**Pus7l, Pseudouridylate synthase PUS7L in Mus musculus**

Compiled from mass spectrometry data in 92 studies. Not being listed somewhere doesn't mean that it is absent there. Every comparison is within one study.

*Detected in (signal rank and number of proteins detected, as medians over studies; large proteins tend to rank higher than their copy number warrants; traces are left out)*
- kidney glomerulus; rank 930 of 8800 (1 study)
- activated CD4+ T cells; rank 960 of 4600 (2 studies, 950 to 980)
- blood progenitor cells; rank 1600 of 8300 (1 study)
- E0771 cells; rank 1600 of 6000 (1 study)
- B16-F10 cells; rank 1900 of 7400 (1 study)
- naive CD4+ T cells; rank 1400 of 4200 (2 studies, 1100 to 1700)
- ML-1 cells; rank 2000 of 7000 (1 study)
- lung adenocarcinoma cells; rank 2100 of 5500 (1 study)
- blood myeloid cells; rank 2200 of 6000 (1 study)
- spermatogonia; rank 2400 of 5900 (2 studies, 1400 to 3500)
- primary neurons; rank 3200 of 9200 (1 study)
- activated B cells; rank 3000 of 7800 (2 studies)
- testis; rank 3300 of 9600 (2 studies, 1800 to 4800)
- bone marrow inflammatory monocytes; rank 2800 of 6700 (1 study)
- naive CD8+ T cells; rank 2400 of 4700 (2 studies, 2200 to 2700)
- B cells; rank 3000 of 6800 (2 studies, 2100 to 3800)
- Th2 cells; rank 3100 of 7200 (2 studies, 2800 to 3400)
- neuroblastoma tumor; rank 3400 of 8200 (2 studies, 2400 to 4400)
- immortalized bone marrow-derived macrophages; rank 2700 of 5100 (1 study)
- CD8+ T cells; rank 3100 of 6800 (10 studies, middle half 2500 to 3500)
- preCFU-E bone marrow progenitors; rank 2700 of 4400 (1 study)
- embryonic stem cells; rank 3100 of 5700 (5 studies, 1100 to 4300)
- Ba/F3 cells; rank 3000 of 5300 (2 studies, 2800 to 3300)
- preMegE bone marrow progenitors; rank 2700 of 4200 (1 study)
- CD4+ T cells; rank 3500 of 7200 (4 studies, 2000 to 4800)
- lymph node T cells; rank 3500 of 7000 (1 study)
- Hepa 1-6 cells; rank 3800 of 7800 (1 study)
- thymus; rank 3900 of 8000 (1 study)
- embryo head; rank 3700 of 7400 (1 study)
- MH22a cells; rank 3500 of 6300 (1 study)
- bone marrow; rank 3900 of 7600 (2 studies, 3600 to 4100)
- NIH-3T3 cells; rank 3700 of 6800 (3 studies, 3100 to 3800)
- head; rank 3400 of 5800 (1 study)
- Neuro-2a cells; rank 3900 of 7200 (2 studies, 3200 to 4500)
- embryonic fibroblasts; rank 3900 of 7300 (4 studies, 3200 to 6200)
- cytotoxic T cells; rank 3800 of 6700 (4 studies, 3500 to 4500)
- T cells; rank 3500 of 5700 (2 studies, 2100 to 4900)
- immortalized macrophages; rank 3300 of 4900 (1 study)
- natural killer cells; rank 3200 of 4600 (1 study)
- LLC cells; rank 3500 of 5500 (1 study)
- NSC-34 cells; rank 3800 of 6300 (1 study)
- marginal zone B cells; rank 3400 of 4900 (1 study)
- BV-2 cells; rank 3900 of 6200 (3 studies, 3500 to 4700)
- splenic marginal zone B cells; rank 3400 of 4900 (1 study)
- somites; rank 4400 of 7500 (1 study)
- embryo; rank 3800 of 5700 (1 study)
- anterior presomitic mesoderm; rank 4500 of 7500 (1 study)
- mini-oocytes; rank 4100 of 6000 (1 study)
- spleen; rank 4600 of 7400 (4 studies, 3600 to 5300)
- J774A.1 cells; rank 4100 of 5900 (1 study)
- N9 microglia; rank 4300 of 6300 (1 study)
- pluripotent stem cells; rank 4600 of 7000 (1 study)
- spinal cord macrophages; rank 5000 of 8400 (1 study)
- C2C12 cells; rank 4700 of 7200 (1 study)
- posterior presomitic mesoderm; rank 4900 of 7400 (1 study)
- microglia; rank 5100 of 7400 (1 study)
- IMG microglial cells; rank 5400 of 8100 (1 study)
- retina; rank 5300 of 7700 (1 study)
- glomeruli; rank 6300 of 9700 (1 study)

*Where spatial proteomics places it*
- cytoplasm; liver

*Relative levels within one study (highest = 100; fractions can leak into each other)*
- fractions of neural stem cells: cytosol 100, whole 53, nucleus 28

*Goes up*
- LPS + IL-4 stimulation vs naive, in primary B cells from mouse lymph nodes, activated in culture: 1.8× (n=3)
- activated vs naive, in primary B cells from mouse lymph nodes: 2.4× (n=3)
- LPS and IL-4 (24 h) vs naive, in CD19+ B cells sorted from lymph nodes of adult C57BL/6 mice: 1.5× (n=3)
- anti-CD40 + IL-4 (40 h) vs naive, in B cells purified from lymph nodes of adult C57BL/6 mice: 1.8× (n=3)
- anti-IgM (40 h) vs naive, in B cells purified from lymph nodes of adult C57BL/6 mice: 1.6× (n=3)
- anti-IgM + anti-CD40 (40 h) vs naive, in B cells purified from lymph nodes of adult C57BL/6 mice: 1.8× (n=3)
- anti-IgM + anti-CD40 + IL-4 (40 h) vs naive, in B cells purified from lymph nodes of adult C57BL/6 mice: 2× (n=3)
- anti-IgM + IL-4 (40 h) vs naive, in B cells purified from lymph nodes of adult C57BL/6 mice: 2× (n=3)
- XO vs XX wild type, in female 1.8 XX mouse embryonic stem cells: 1.5× (n=6)
- LPS (24 h) vs untreated, in immortalized mouse macrophages (wild type): 2.2× (n=3)

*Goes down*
- 72 h of epiblast-like cell induction vs untreated, in mouse embryonic stem cells (E14TG2a) differentiated towards epiblast-like cells: 1.7× (n=4)
- 2i + LIF medium vs serum + LIF medium, in 46C mouse embryonic stem cells: 1.6× (n=2)
- 48 h vs 0 h, in mouse embryonic stem cell-derived gastruloids: 1.6× (n=3)
- zygotene vs leptotene spermatocytes, in sorted male germ cells from mouse testis: 1.6× (n=3)

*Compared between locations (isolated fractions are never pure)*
- nucleus vs cytosol, in mouse neural stem cells: 3.4× lower (n=4)